**At2g32030 – Acyl-CoA N-acyltransferases (NAT) superfamily protein, Arabidopsis thaliana**

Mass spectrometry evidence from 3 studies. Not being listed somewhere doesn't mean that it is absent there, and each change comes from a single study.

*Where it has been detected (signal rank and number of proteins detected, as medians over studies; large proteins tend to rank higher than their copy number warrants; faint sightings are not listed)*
- whole plant: #5500 of 10000 (1 study)

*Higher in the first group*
- ciaf1-1 mutant vs wild type Col-0 [leaves of mature rosette of Arabidopsis thaliana]: 1.6× (n=2)
- nitrogen starvation vs control with nitrogen, in atg7 knockout [Arabidopsis thaliana plants]: 3.2× (n=4)